**Sugars and organic acids in canine MDCK kidney epithelial cells (HILIC)**

MDCK cells, a canine kidney epithelial line, serve here as controls for cells with altered Exoc5, an exocyst subunit required for primary cilia. The HILIC negative-ion panel targets very polar compounds such as sugars, sugar alcohols, sugar acids and nucleotide sugars.

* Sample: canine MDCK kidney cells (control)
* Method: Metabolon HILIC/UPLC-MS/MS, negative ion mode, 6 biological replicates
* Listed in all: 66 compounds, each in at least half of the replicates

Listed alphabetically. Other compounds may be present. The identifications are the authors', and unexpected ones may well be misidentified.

* 2,3-Dihydroxy-2-methylbutyric acid	found in 5 of 6
* 2,3-Dihydroxybutyric acid
* 2-Hydroxybutyric acid or 2-Hydroxyisobutyric acid	found in 5 of 6
* 2-Hydroxynervonic acid (tentative)
* 2-O-Methylascorbic acid
* 2-Oxoglutaric acid
* 3-Hydroxy-3-methylglutaric acid
* 3-Hydroxybutyric acid
* 3-Hydroxyisobutyric acid
* 3-Methylglutaconic acid	found in 5 of 6
* Allantoin
* alpha-Ketoglutaramate (tentative)
* Arabitol or Xylitol
* Arabonic acid or Xylonic acid
* CDP-choline
* CDP-ethanolamine
* Cholesterol sulfate
* CMP-N-acetylneuraminic acid
* Cysteic acid
* Erythritol
* Erythronic acid (tentative)
* Ethylmalonic acid
* Fructose
* Fumaric acid
* Galactitol
* Galactonic acid
* Galactosylglycerol
* Gluconic acid	found in 5 of 6
* Glucose
* Glucuronic acid
* Glyceric acid
* Glycerophosphoglycerol
* Glycerophosphoinositol (tentative)
* Gulonic acid (tentative)
* Inositol 1-phosphate
* Lactic acid
* LPC 16:1 (tentative)
* LPC 18:1
* LPE 18:1
* LPI 18:1
* Lyxonic acid
* Mannitol or Sorbitol
* Mannonic acid (tentative)
* Mannose
* Methylmalonic acid
* Methylsuccinic acid	found in 5 of 6
* Mevalonic acid
* myo-Inositol
* N-Acetylneuraminic acid
* N-Acetylserine
* N-Acetyltaurine	found in 4 of 6
* Orotic acid
* Orotidine
* Phosphocreatine
* Pyruvic acid
* Ribitol
* Ribonic acid
* Ribose
* S-Sulfocysteine
* Sedoheptulose
* Succinic acid
* Threonic acid
* UDP-galactose
* UDP-glucose
* UDP-N-acetylglucosamine or UDP-N-acetylgalactosamine
* Valylglycine

Glucose, fructose and mannose appear with lactate and pyruvate from glycolysis and the cycle intermediates 2-oxoglutarate, succinate and fumarate. Nucleotide sugars (UDP-glucose, UDP-galactose, UDP-N-acetylhexosamine, CMP-sialic acid) and CDP-choline and CDP-ethanolamine reflect glycosylation and phospholipid synthesis.